== PC 60:7 ==

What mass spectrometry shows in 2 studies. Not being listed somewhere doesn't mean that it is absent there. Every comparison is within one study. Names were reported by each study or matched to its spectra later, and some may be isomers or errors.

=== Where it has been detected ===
  medulla (Mus musculus) | 2 studies
  midbrain (Mus musculus) | 2 studies
  pons (Mus musculus) | 2 studies
  thalamus (Mus musculus) | 2 studies
  cerebral cortex (Mus musculus) | 1 study
  cerebellum (Mus musculus) | 1 study
  hippocampus (Mus musculus) | 1 study
  hypothalamus (Mus musculus) | 1 study
  olfactory bulb (Mus musculus) | 1 study
  basal ganglia (Mus musculus) | 1 study

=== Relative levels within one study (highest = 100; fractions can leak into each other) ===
  Mus musculus: medulla 100, pons 99, thalamus 94, midbrain 82, down to olfactory bulb 28